**tRNA(His) guanylyltransferase (THG1L), Chlorocebus sabaeus [A0A0D9RDV6]**

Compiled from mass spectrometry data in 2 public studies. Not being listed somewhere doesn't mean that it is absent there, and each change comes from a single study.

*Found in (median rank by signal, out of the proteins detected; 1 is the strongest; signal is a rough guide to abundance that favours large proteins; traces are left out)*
- COS-7 cells  no. 2300 of 7900 (1 study)
- Vero E6 cells (Chlorocebus sabaeus with Severe acute respiratory syndrome coronavirus 2)  no. 2800 of 6100 (1 study)
- Vero E6 cells  no. 3100 of 6100 (1 study)